## 3,6-Anhydroglucose

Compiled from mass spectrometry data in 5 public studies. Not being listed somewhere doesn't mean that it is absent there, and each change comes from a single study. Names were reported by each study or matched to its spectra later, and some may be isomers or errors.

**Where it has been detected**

  cerebrospinal fluid (Homo sapiens): 1 study
  blood serum (Homo sapiens): 1 study
  cecal contents (Mus musculus with Bacteroides thetaiotaomicron with Clostridium sporogenes with Escherichia coli): 1 study
  cecal contents (Mus musculus with Bacteroides thetaiotaomicron with Clostridium sporogenes with Escherichia coli with Clostridioides difficile): 1 study
  feces (Sus scrofa): 1 study
  feces (Sus scrofa with Escherichia coli): 1 study
  feces (microbial community with Canis lupus familiaris): 1 study